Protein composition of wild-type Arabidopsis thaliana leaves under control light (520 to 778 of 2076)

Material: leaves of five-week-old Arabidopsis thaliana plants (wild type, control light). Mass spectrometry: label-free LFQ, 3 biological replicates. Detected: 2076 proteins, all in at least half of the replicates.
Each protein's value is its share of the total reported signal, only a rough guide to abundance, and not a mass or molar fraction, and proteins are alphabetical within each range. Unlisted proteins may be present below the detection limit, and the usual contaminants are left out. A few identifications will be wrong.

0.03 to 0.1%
• L-ascorbate peroxidase 3 (APX3)
• Probable elongation factor 1-gamma 1 (At1g09640)
• aspartate-semialdehyde dehydrogenase (At1g14810)
• Probable phosphoglucomutase, cytoplasmic 1 (At1g23190)
• Dimethylallyl, adenosine tRNA methylthiotransferase (At1g62780)
• Expressed protein (At2g30930)
• Phospholipase A1-IIdelta (At2g42690)
• Nascent polypeptide-associated complex subunit alpha-like protein 1 (At3g12390)
• Nascent polypeptide-associated complex subunit alpha-like protein 3 (At5g13850)
• Large ribosomal subunit protein bL19cy (At5g47190)
• Beta carbonic anhydrase 4 (BCA4)
• Probable cinnamyl alcohol dehydrogenase 9 (CAD9)
• CBBY-like protein (CBBY)
• Cytosolic calcium-binding protein 1 (CCaP1)
• Magnesium protoporphyrin IX methyltransferase, chloroplastic (CHLM)
• Calvin cycle protein CP12-2, chloroplastic (CP12-2)
• At3g22120 (CWLP)
• Rubredoxin family protein (ENH1)
• Phospholipid hydroperoxide glutathione peroxidase 1, chloroplastic (GPX1)
• 14-3-3-like protein GF14 phi (GRF4)
• Protein HIGH CHLOROPHYLL FLUORESCENCE PHENOTYPE 244, chloroplastic (HCF244)
• Delta-aminolevulinic acid dehydratase 1, chloroplastic (HEMB1)
• Non-specific lipid transfer protein GPI-anchored 1 (LTPG1)
• Peptide methionine sulfoxide reductase A4, chloroplastic (MSR4)
• Nucleosome assembly protein 1;2 (NAP1;2)
• Nuclear transport factor 2B (NTF2B)
• Proteasome subunit beta type-6 (PBA1)
• 3-ketoacyl-CoA thiolase 2, peroxisomal (PED1)
• Alpha-glucan phosphorylase 1 (PHS1)
• PsbP-like protein 1, chloroplastic (PPL1)
• Protoporphyrinogen oxidase 2, chloroplastic/mitochondrial (PPOX2)
• Presequence protease 1, chloroplastic/mitochondrial (PREP1)
• Profilin-1 (PRF1)
• Wiskott-aldrich syndrome family protein, putative (DUF1118) (RIQ1)
• Large ribosomal subunit protein eL6y (RPL6B/RPL6C)
• Small ribosomal subunit protein eS10x (RPS10C)
• Small ribosomal subunit protein eS24z (RPS24A)
• Small COPII coat GTPase SAR1B (SAR1B)
• Selenium-binding protein 1 (SBP1)
• Starch synthase 1, chloroplastic/amyloplastic (SS1)
• Formate--tetrahydrofolate ligase (THFS)
• Eukaryotic initiation factor 4A-2 (TIF4A-2)
• Membrane-associated protein VIPP1, chloroplastic (VIPP1)

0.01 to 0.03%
• Oxalate--CoA ligase (AAE3)
• Acyl-CoA-binding domain-containing protein 6 (ACBP6)
• ATP-citrate synthase alpha chain protein 3 (ACLA-3)
• ATP-citrate synthase beta chain protein 1 (ACLB-1)
• 1-aminocyclopropane-1-carboxylate oxidase 4 (ACO4)
• Adenosine kinase 2 (ADK2)
• Non-classical arabinogalactan protein 31 (AGP31)
• ATPase 1, plasma membrane-type (AHA1)
• Aluminum induced protein with YGL and LRDR motifs (AILP1)
• Ankyrin repeat domain-containing protein 2A (AKR2A)
• Alanine aminotransferase 1, mitochondrial (ALAAT1)
• Aldehyde dehydrogenase family 2 member B4, mitochondrial (ALDH2B4)
• Aspartic proteinase A1 (APA1)
• Acclimation of photosynthesis to environment (APE1)
• Adenine phosphoribosyltransferase 1, chloroplastic (APT1)
• Adenine phosphoribosyltransferase 3 (APT3)
• L-ascorbate peroxidase S, chloroplastic/mitochondrial (APXS)
• L-ascorbate peroxidase T, chloroplastic (APXT)
• Arginase 2, chloroplastic/mitochondrial (ARGAH2)
• Asparagine synthetase [glutamine-hydrolyzing] 2 (ASN2)
• Aspartate aminotransferase, cytoplasmic isozyme 1 (ASP2)
• Protein ASPARTIC PROTEASE IN GUARD CELL 1 (ASPG1)
• Nuclear protein (At1g16080)
• Glycine--tRNA ligase, mitochondrial 1 (At1g29880)
• Leucine-rich repeat (LRR) family protein (At1g33590)
• Inner membrane localized protein (At1g42960)
• Thioredoxin Y2, chloroplastic (At1g43560)
• At1g49750 (At1g49750)
• Alpha/beta-Hydrolases superfamily protein (At1g52510)
• Histone H3-like 3 (At1g75600/HTR4)
• Succinate--CoA ligase [ADP-forming] subunit beta, mitochondrial (At2g20420)
• At2g21530 (At2g21530)
• Probable ATP synthase 24 kDa subunit, mitochondrial (At2g21870)
• DUF7880 domain-containing protein (At2g26340)
• Alpha/beta-Hydrolases superfamily protein (At2g32520)
• Putative chloroplast RNA binding protein (At2g35410)
• Dihydrolipoyllysine-residue acetyltransferase component 2 of pyruvate dehydrogenase complex, mitochondrial (At3g13930)
• Lectin-like protein At3g16530 (At3g16530)
• Leucine-rich repeat (LRR) family protein (At3g20820)
• AT3g23600/MDB19_9 (At3g23600)
• Nascent polypeptide-associated complex subunit alpha-like protein 2 (At3g49470)
• Pyruvate kinase (At3g52990)
• 2-oxoglutarate dehydrogenase, mitochondrial (At3g55410)
• Uncharacterized protein At3g61260 (At3g61260)
• ARM repeat superfamily protein (At3g62530)
• Uncharacterized oxidoreductase At4g09670 (At4g09670)
• Uncharacterized protein At4g15545 (At4g15545)
• Adenylosuccinate lyase (At4g18440)
• FAM10 family protein At4g22670 (At4g22670)
• Argininosuccinate synthase, chloroplastic (At4g24830)
• ER membrane protein complex subunit 1 (At5g11560)
• GDP-mannose 3,5-epimerase (At5g28840)
• ATP synthase subunit delta', mitochondrial (At5g47030)
• F17A17.37 protein (ATHA2-1)
• Thioredoxin X, chloroplastic (ATHX)
• Probable pterin-4-alpha-carbinolamine dehydratase, chloroplastic (ATP1)
• ATP synthase small subunit 6-B, mitochondrial (ATP6)
• AT3g53990 (ATUSP)
• Copper transport protein ATX1 (ATX1)
• UDP-D-apiose/UDP-D-xylose synthase 2 (AXS2)
• Branched-chain-amino-acid aminotransferase 3, chloroplastic (BCAT3)
• Beta-D-glucan exohydrolase-like protein (BGLC1)
• Beta-glucosidase 44 (BGLU44)
• Putative acetyl-CoA carboxylase biotin-containing subunit (BLP2)
• Protein BTR1 (BTR1)
• Biotin carboxylase, chloroplastic (CAC2)
• Signal recognition particle 43 kDa protein, chloroplastic (CAO)
• Caffeoyl-CoA O-methyltransferase 1 (CCOAOMT1)
• Thioredoxin-like protein CDSP32, chloroplastic (CDSP32)
• Clathrin heavy chain 1 (CHC1)
• Magnesium-chelatase subunit ChlH, chloroplastic (CHLH)
• ATP-dependent Clp protease proteolytic subunit-related protein 1, chloroplastic (CLPR1)
• ATP-dependent Clp protease proteolytic subunit-related protein 2, chloroplastic (CLPR2)
• ATP-dependent Clp protease proteolytic subunit-related protein 4, chloroplastic (CLPR4)
• Calnexin homolog 1 (CNX1)
• Cystine lyase CORI3 (CORI3)
• RNA-binding protein CP31B, chloroplastic (CP31B)
• Chaperonin 60 subunit beta 2, chloroplastic (CPN60B2)
• Calreticulin-2 (CRT2)
• Superoxide dismutase [Cu-Zn] 2, chloroplastic (CSD2)
• Citrate synthase 4, mitochondrial (CSY4)
• Cytochrome c1 1, heme protein, mitochondrial (CYC1-1)
• Cysteine proteinase inhibitor 6 (CYS6)
• Cytochrome c-1 (CYTC-1)
• LL-diaminopimelate aminotransferase, chloroplastic (DAP)
• Diaminopimelate epimerase, chloroplastic (DAPF)
• Dihydroxy-acid dehydratase, chloroplastic (DHAD)
• Delta(24)-sterol reductase (DIM)
• Phragmoplastin DRP1A (DRP1A)
• Pyruvate dehydrogenase E1 component subunit alpha-1, mitochondrial (E1 ALPHA)
• Eukaryotic translation initiation factor isoform 4G-1 (EIF(ISO)4G1)
• NADH dehydrogenase [ubiquinone] iron-sulfur protein 1, mitochondrial (EMB1467)
• Glutathione reductase, chloroplastic (EMB2360)
• Dehydrin ERD10 (ERD10)
• At3g52500 (F22O6_120)
• Light-inducible protein ATLS1 (F7A7.17)
• Stearoyl-[acyl-carrier-protein] 9-desaturase 7, chloroplastic (FAB2)
• Fructose-bisphosphate aldolase 3, chloroplastic (FBA3)
• Signal recognition particle subunit SRP54, chloroplastic (FFC)
• Peptidyl-prolyl cis-trans isomerase FKBP12 (FKBP12)
• Peptidyl-prolyl cis-trans isomerase FKBP16-4, chloroplastic (FKBP16-4)
• Peptidyl-prolyl cis-trans isomerase FKBP19, chloroplastic (FKBP19)
• F9L1.8 protein (FNRL)
• Bifunctional protein FolD 2 (FOLD2)
• NAD(P)H dehydrogenase (quinone) FQR1 (FQR1)
• Ferredoxin-thioredoxin reductase catalytic chain, chloroplastic (FTRC)
• ATP-dependent zinc metalloprotease FTSH 1, chloroplastic (FTSH1)
• Guanosine nucleotide diphosphate dissociation inhibitor 2 (GDI2)
• Glycerophosphodiester phosphodiesterase GDPDL1 (GDPDL1)
• Heterodimeric geranylgeranyl pyrophosphate synthase large subunit 1, chloroplastic (GGPPS1)
• Glutamine synthetase cytosolic isozyme 1-1 (GLN1-1)
• Glyoxylate/succinic semialdehyde reductase 2, chloroplastic (GLYR2)
• 14-3-3-like protein GF14 omega (GRF2)
• 14-3-3-like protein G-BOX factor 14 kappa (GRF8)
• Monothiol glutaredoxin-S12, chloroplastic (GRXS12)
• Glutathione S-transferase L3 (GSTL3)
• Glutathione S-transferase U17 (GSTU17)
• Glutathione S-transferase U5 (GSTU5)
• ATP phosphoribosyltransferase 2, chloroplastic (HISN1B)
• Thiocyanate methyltransferase 1 (HOL1)
• Stress-response A/B barrel domain-containing protein HS1 (HS1)
• 3-isopropylmalate dehydratase large subunit, chloroplastic (IIL1)
• 4-hydroxy-3-methylbut-2-en-1-yl diphosphate synthase (ferredoxin), chloroplastic (ISPG)
• Jacalin-related lectin 35 (JAL35)
• Light-harvesting complex-like protein 3 isotype 1, chloroplastic (LIL3.1)
• Sm-like protein LSM2 (LSM2)
• AT4g37300/C7A10_60 (MEE59)
• MLP-like protein 423 (MLP423)
• MLP-like protein 43 (MLP43)
• Eukaryotic aspartyl protease family protein (MOJ9.20)
• Puromycin-sensitive aminopeptidase (MPA1)
• Probable mitochondrial-processing peptidase subunit alpha-1, mitochondrial (MPPalpha1)
• Mitochondrial phosphate carrier protein 3, mitochondrial (MPT3)
• Superoxide dismutase [Mn] 1, mitochondrial (MSD1)
• NAD(P)H-quinone oxidoreductase subunit J, chloroplastic (ndhJ)
• NAD(P)H-quinone oxidoreductase subunit O, chloroplastic (ndhO)
• NAD(P)H-quinone oxidoreductase subunit S, chloroplastic (ndhS)
• NADPH:quinone oxidoreductase (NQR)
• Bifunctional dTDP-4-dehydrorhamnose 3,5-epimerase/dTDP-4-dehydrorhamnose reductase (NRS/ER)
• Flavone 3'-O-methyltransferase 1 (OMT1)
• Organellar oligopeptidase A, chloroplastic/mitochondrial (OOP)
• Polyadenylate-binding protein 8 (PAB8)
• Proteasome subunit alpha type-5-B (PAE2)
• Pectin acetylesterase 7 (PAE7)
• Proteasome subunit alpha type-1-A (PAF1/PAF2)
• Probable plastid-lipid-associated protein 1, chloroplastic (PAP1)
• Bifunctional purple acid phosphatase 26 (PAP26)
• Probable plastid-lipid-associated protein 8, chloroplastic (PAP8)
• Pyruvate dehydrogenase E1 component subunit alpha-3, chloroplastic (PDH-E1 ALPHA)
• Pyruvate dehydrogenase E1 component subunit beta-2, chloroplastic (PDH-E1 BETA/E1-BETA-2)
• Pyruvate dehydrogenase E1 component subunit beta-1, mitochondrial (PDH2)
• Protein disulfide isomerase-like 1-1 (PDIL1-1)
• Protein disulfide-isomerase like 2-1 (PDIL2-1)
• 6-phosphogluconate dehydrogenase, decarboxylating 3, chloroplastic (PGD3)
• D-3-phosphoglycerate dehydrogenase 1, chloroplastic (PGDH1)
• Probable 2,3-bisphosphoglycerate-independent phosphoglycerate mutase 2 (PGM2)
• Prohibitin-3, mitochondrial (PHB3)
• Protein POST-ILLUMINATION CHLOROPHYLL FLUORESCENCE INCREASE, chloroplastic (PIFI)
• Aquaporin PIP1-2 (PIP1-2)
• Aquaporin PIP2-7 (PIP2-7)
• PLAT domain-containing protein 2 (PLAT2)
• Photosynthetic NDH subunit of subcomplex B 1, chloroplastic (PNSB1)
• Photosynthetic NDH subunit of subcomplex B 2, chloroplastic (PNSB2)
• Photosynthetic NDH subunit of lumenal location 2, chloroplastic (PNSL2)
• Photosynthetic NDH subunit of lumenal location 4, chloroplastic (PNSL4)
• Photosynthetic NDH subunit of lumenal location 5, chloroplastic (PNSL5)
• PsbP domain-containing protein 1, chloroplastic (PPD1)
• PsbP domain-containing protein 3, chloroplastic (PPD3)
• Peroxiredoxin-2F, mitochondrial (PRXIIF)
• Photosystem I reaction center subunit VI-1, chloroplastic (PSAH1)
• Adenylosuccinate synthetase, chloroplastic (PURA)
• Cytochrome b-c1 complex subunit 7-1, mitochondrial (QCR7-1)
• Small ribosomal subunit protein RACK1y (RACK1B)
• Rubisco accumulation factor 1.1, chloroplastic (RAF1.1)
• Ran-binding protein 1 homolog a (RANBP1A)
• DEAD-box ATP-dependent RNA helicase 3, chloroplastic (RH3)
• DEAD-box ATP-dependent RNA helicase 56 (RH56/RH15)
• Trifunctional UDP-glucose 4,6-dehydratase/UDP-4-keto-6-deoxy-D-glucose 3,5-epimerase/UDP-4-keto-L-rhamnose-reductase RHM1 (RHM1)
• Large ribosomal subunit protein uL1z (RPL10AA)
• Large ribosomal subunit protein uL23y (RPL23AB/RPL23AA)
• 26S proteasome non-ATPase regulatory subunit 2 homolog A (RPN1A)
• 26S proteasome non-ATPase regulatory subunit 1 homolog A (RPN2A/RPN2B)
• Small ribosomal subunit protein eS10y (RPS10B)
• Small ribosomal subunit protein uS17x (RPS11C)
• Small ribosomal subunit protein uS13c (RPS13)
• Small ribosomal subunit protein uS15c (rps15)
• Small ribosomal subunit protein eS19x (RPS19C/RPS19B)
• Small ribosomal subunit protein eS27z (RPS27A/RPS27B)
• Small ribosomal subunit protein uS3x (RPS3C)
• 26S proteasome regulatory subunit 6A homolog A (RPT5A/RPT5B)
• Subtilisin-like protease SBT1.4 (SBT1.4)
• S-formylglutathione hydrolase (SFGH)
• SKP1-like protein 1A (SKP1A)
• At4g22010 (SKS4)
• AT1G76160 protein (SKS5)
• Protein SUPPRESSOR OF QUENCHING 1, chloroplastic (SOQ1)
• AT3g23700/MYM9_3 (SRRP1)
• 3-isopropylmalate dehydratase small subunit 1 (SSU1)
• Rhodanese-like domain-containing protein 11, chloroplastic (STR11)
• Rhodanese-like domain-containing protein 9, chloroplastic (STR9)
• Putative elongation factor TypA-like SVR3, chloroplastic (SVR3)
• AT3g54400/T12E18_90 (T12E18_90)
• Aldose 1-epimerase (T23J7.130)
• Protein TIC110, chloroplastic (TIC110)
• Protein TIC 22, chloroplastic (TIC22)
• Eukaryotic translation initiation factor 3 subunit H (TIF3H1)
• Threonine synthase 1, chloroplastic (TS1)
• tryptophan synthase (TSBTYPE2)
• Tubulin beta-9 chain (TUBB9)
• UDP-glucose 6-dehydrogenase 2 (UGD2)
• Ultraviolet-B receptor UVR8 (UVR8)
• Mitochondrial outer membrane protein porin 2 (VDAC2)
• V-type proton ATPase subunit C (VHA-C)
• V-type proton ATPase subunit D (VHA-D)
• Acetylornithine aminotransferase, chloroplastic/mitochondrial (WIN1)
• Alpha-xylosidase 1 (XYL1)